**TG 57:6**

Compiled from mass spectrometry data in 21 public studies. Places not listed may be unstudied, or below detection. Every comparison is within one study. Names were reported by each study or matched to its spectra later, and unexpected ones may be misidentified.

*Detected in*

liver (Mus musculus) [4 studies]
blood plasma (Homo sapiens) [3 studies]
blood serum (Homo sapiens) [2 studies]
subcutaneous adipose tissue (Homo sapiens) [2 studies]
kidney (Mus musculus) [2 studies]
liver (Homo sapiens) [1 study]
visceral adipose tissue (Homo sapiens) [1 study]
aortic valve (Homo sapiens) [1 study]
Hep3B cells (Homo sapiens) [1 study]
retina (Mus musculus) [1 study]
sciatic nerve (Mus musculus) [1 study]
blood plasma (Mus musculus) [1 study]
epididymal adipose tissue (Mus musculus) [1 study]
skeletal muscle (Mus musculus) [1 study]
inguinal adipose tissue (Mus musculus) [1 study]
perigonadal adipose tissue (Mus musculus) [1 study]
blood plasma (Rattus norvegicus) [1 study]
supraspinatus muscle (Rattus norvegicus) [1 study]
distal colon (Rattus norvegicus) [1 study]
blood serum (Rattus norvegicus) [1 study]

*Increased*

tricuspid aortic valve tissue from female patients with fibro-calcific aortic valve disease; calcific vs mildly diseased section: 2-fold (n=6)
bicuspid aortic valve tissue from male patients with fibro-calcific aortic valve disease; calcific vs mildly diseased section: 2.6-fold (n=4)
distal colon of rats; fish oil vs no fish oil, without tumor: 4.4-fold (n=3)
distal colon of rats; fish oil vs no fish oil, with tumor: 5-fold (n=3)

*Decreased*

liver of adult male C57BL/6 mice; macrophage Hif1a knockout vs wild type, maternal high-fat diet and control diet for offspring: 20-fold (n=5)